## Proximity labelling of neuronal nitric oxide synthase (nNOS) in human HEK cells

Human HEK cells were transfected with neuronal nitric oxide synthase (nNOS, NOS1) fused to the promiscuous biotin ligase BioID2, or with BioID2 alone as a control. The cells were given arginine, the NOS substrate, and biotin. The ligase biotinylates proteins within roughly ten nanometres of the bait, and these proteins were then captured on streptavidin. Proteins enriched over the BioID2-only control are candidate neighbours or interactors of nNOS.

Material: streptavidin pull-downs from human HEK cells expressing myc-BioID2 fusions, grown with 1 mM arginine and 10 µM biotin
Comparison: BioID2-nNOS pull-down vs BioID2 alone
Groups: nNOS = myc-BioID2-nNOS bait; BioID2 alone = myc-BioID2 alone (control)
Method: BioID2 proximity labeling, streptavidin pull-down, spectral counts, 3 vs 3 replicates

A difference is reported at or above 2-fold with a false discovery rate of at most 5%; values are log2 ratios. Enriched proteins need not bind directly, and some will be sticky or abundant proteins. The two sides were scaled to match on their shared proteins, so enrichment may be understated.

Of 536 proteins tested, 1 was enriched.

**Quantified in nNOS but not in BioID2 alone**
gene_name	protein	replicates_detected
NOS1	Nitric oxide synthase 1	3/3

The nNOS bait is the one protein that passed the strict test for enrichment over the BioID2-only control; endogenous partners may be enriched below this threshold. Because labelling depends on proximity, a missing partner may also reflect low labelling efficiency rather than a lack of interaction.